# Tmem186 (Transmembrane protein 186), Mus musculus

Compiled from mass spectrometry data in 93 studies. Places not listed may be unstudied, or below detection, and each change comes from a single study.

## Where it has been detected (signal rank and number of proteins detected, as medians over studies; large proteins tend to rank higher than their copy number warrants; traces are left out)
- right ventricle	rank 1100 of 4900 (1 study)
- cardiomyocytes	rank 1600 of 5800 (2 studies, 790 to 2500)
- left ventricle	rank 1600 of 5100 (2 studies, 1100 to 2100)
- brown adipose tissue	rank 1800 of 4700 (7 studies, 1300 to 3000)
- skeletal muscle fibers	rank 1200 of 1800 (1 study)
- small intestine epithelium	rank 2000 of 4900 (1 study)
- heart	rank 2000 of 4900 (11 studies, middle half 1700 to 2400)
- kidney tubules	rank 2400 of 6100 (2 studies)
- adipose tissue	rank 2700 of 6500 (1 study)
- spinal cord stem cell cultures	rank 3100 of 7700 (1 study)
- hepatocytes	rank 3100 of 7700 (2 studies, 2500 to 3700)
- heart left ventricle	rank 2500 of 5000 (3 studies, 1400 to 3100)
- heart infarct border zone	rank 2000 of 2900 (1 study)
- soleus muscle	rank 2800 of 5100 (2 studies, 2600 to 2900)
- gastric epithelial cells	rank 2600 of 4400 (1 study)
- subcutaneous adipose tissue	rank 3800 of 8700 (1 study)
- skeletal muscle	rank 3400 of 6600 (2 studies, 2500 to 4200)
- colon epithelium (Mus musculus with Citrobacter rodentium)	rank 3400 of 6300 (1 study)
- gastrocnemius muscle	rank 3000 of 4700 (2 studies, 2400 to 3500)
- Th17 cells	rank 3400 of 6000 (1 study)
- kidney	rank 3800 of 7400 (5 studies, 1400 to 5300)
- colon epithelial cells	rank 3000 of 4700 (1 study)
- brain endothelial cells	rank 3800 of 7200 (1 study)
- visceral adipose tissue	rank 4200 of 8700 (1 study)
- CD8 T cells	rank 3800 of 7000 (2 studies, 3700 to 3900)
- hematopoietic progenitor cells	rank 3700 of 6600 (1 study)
- hypothalamus	rank 3900 of 7100 (2 studies, 3000 to 4800)
- liver	rank 4000 of 7100 (20 studies, middle half 3500 to 4800)
- NSC-34 cells	rank 3800 of 6300 (1 study)
- ileum	rank 4000 of 6100 (1 study)
- pancreas	rank 4500 of 7400 (2 studies, 4100 to 5000)
- intestinal epithelial cells	rank 4500 of 7300 (1 study)
- distal colon	rank 4100 of 6000 (1 study)
- proximal colon	rank 4100 of 5900 (1 study)
- MIN6 cells	rank 4900 of 8300 (1 study)
- thoracic aorta	rank 4800 of 7900 (1 study)
- primary neurons	rank 5200 of 9200 (1 study)
- brain	rank 5000 of 7900 (4 studies, 3600 to 6800)
- striatum	rank 5200 of 8300 (2 studies, 5000 to 5400)
- colon	rank 5500 of 9400 (2 studies, 5100 to 5900)
- cerebral cortex	rank 4900 of 7200 (3 studies, 4700 to 5300)
- spinal cord macrophages	rank 5400 of 8400 (1 study)
- stomach	rank 5300 of 8000 (2 studies, 4900 to 5800)
- testis	rank 5800 of 8400 (1 study)
- thalamus	rank 6100 of 8800 (1 study)

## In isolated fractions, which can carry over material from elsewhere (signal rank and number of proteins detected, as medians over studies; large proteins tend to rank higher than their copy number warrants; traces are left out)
- heart, mitochondria	rank 470 of 3000 (1 study)

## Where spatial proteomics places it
- mitochondrion	liver, E14TG2a cells

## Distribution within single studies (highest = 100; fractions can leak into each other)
- kidney 100, liver 76, brain 53
- heart 100, brain 47, gonadal adipose tissue 40, subcutaneous white adipose tissue 37, down to large intestine 27
- fractions of 4T1 cells: motile vesicles 100, 2800 g pellet 49, blebbisomes 25, large extracellular vesicles 3

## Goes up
- mouse oocytes and preimplantation embryos | 8-cell embryo vs 4-cell embryo | 3.7-fold (n=3)
- biceps femoris muscle of young mice | voluntary wheel running vs sedentary, male mice at ZT16 | 1.6-fold (n=3)
- primary CD4+ T cells from mice transduced with an empty vector | CD3/CD28 activation for 48 h vs non-stimulated, empty vector | 1.6-fold (n=4)
- mouse embryonic fibroblasts and early iPSC colonies during reprogramming with Yamanaka factors | day 3 vs day 0 of reprogramming, CYLD-deficient | 1.6-fold (n=3)
- kidney of C57BL/6J mice | 4 weeks vs 1 week of age | 1.6-fold (n=10)
- quadriceps muscle of young mice | voluntary wheel running vs sedentary, female mice at ZT16 | 1.6-fold (n=3)
- sorted male germ cells from mouse testis | early pachytene vs zygotene spermatocytes | 1.6-fold (n=3)
- sorted male germ cells from mouse testis | early diplotene vs late pachytene spermatocytes | 2-fold (n=3)
- subcutaneous white adipose tissue of male C57BL/6J mice | cold (5 °C) vs thermoneutral (30 °C), 3 weeks | 3.5-fold (n=5)

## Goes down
- in vitro activated cytotoxic T lymphocytes from mouse, maintained in IL-2 | Usp30 knockout vs wild type, IL-2 maintained | 17-fold (n=4)
- NP-40 soluble fraction of left ventricles of 14-17 week old mice | Rbm20 P635L knock-in vs wild type | 1.4-fold (n=6)
- NP-40 soluble fraction of left ventricles of 14-17 week old mice | Rbm20 R636Q knock-in vs wild type | 1.5-fold (n=6)
- cytoplasmic fraction of livers from 3-month-old C57BL/6 mice | hepatocyte-specific Atg7 knockout vs control | 5.2-fold

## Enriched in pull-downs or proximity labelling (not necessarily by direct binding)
- streptavidin pull-downs of mitochondrial proximity-labeled proteins from dissociated kidney cells of healthy C57BL/6 mice | photocatalyst CAT-S labeling vs no-catalyst control | 2.9-fold (n=3)

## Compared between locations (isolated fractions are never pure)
- extracellular vesicles from mouse 4T1 breast cancer cells | MoVes vs small EVs | quantified only in MoVes (n=3)
- extracellular vesicles from mouse 4T1 breast cancer cells | MoVes vs large EVs | 27-fold higher (n=3)
- Mus musculus | dorsal spinal cord vs dorsal root ganglia | 5.5-fold higher (n=6)
- Mus musculus | kidney vs brain | 1.8-fold higher (n=2)
- Mus musculus | lung vs kidney | quantified only in kidney (n=3)
- mouse neural stem cells | nucleus vs whole cell input | 1.7-fold lower (n=4)

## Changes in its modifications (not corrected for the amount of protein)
- S48 phosphorylation (Q9CR76): muscle bundles of mice | compound 258 (2 h) vs vehicle (2 h) | 2.1-fold higher (n=5)